IMPDH2 (IMP (inosine 5-monophosphate) dehydrogenase 2), Equus caballus

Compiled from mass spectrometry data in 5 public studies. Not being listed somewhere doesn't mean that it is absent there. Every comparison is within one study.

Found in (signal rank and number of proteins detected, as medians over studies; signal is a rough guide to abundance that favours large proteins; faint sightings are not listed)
  myofibroblasts — #640 of 3200 (1 study)
  left ventricle — #920 of 3600 (2 studies, 870 to 970)
  right ventricle — #1100 of 4600 (1 study)
  right atrium — #1100 of 3900 (2 studies, 1000 to 1100)
  left atrium — #1100 of 3100 (3 studies, 970 to 1200)
  common digital extensor tendon — #2100 of 3800 (1 study)
  deep digital flexor tendon — #2200 of 3900 (1 study)
  superficial digital flexor tendon — #2500 of 4600 (1 study)